Title: Gallus gallus Jumonji domain containing 1C (JMJD1C)

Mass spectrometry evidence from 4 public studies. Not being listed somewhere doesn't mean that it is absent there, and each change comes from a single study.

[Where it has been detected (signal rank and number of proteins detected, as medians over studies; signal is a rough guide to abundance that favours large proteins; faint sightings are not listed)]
DT40 cells | rank 2600 of 6100 (1 study)
midbrain | rank 3600 of 5800 (1 study)
bursa of Fabricius (Gallus gallus with Reticuloendotheliosis virus) | rank 3800 of 5600 (1 study)

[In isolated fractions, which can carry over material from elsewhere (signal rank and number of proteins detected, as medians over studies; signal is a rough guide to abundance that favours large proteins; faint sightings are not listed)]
DT40 cells, chromatin | rank 860 of 4200 (1 study)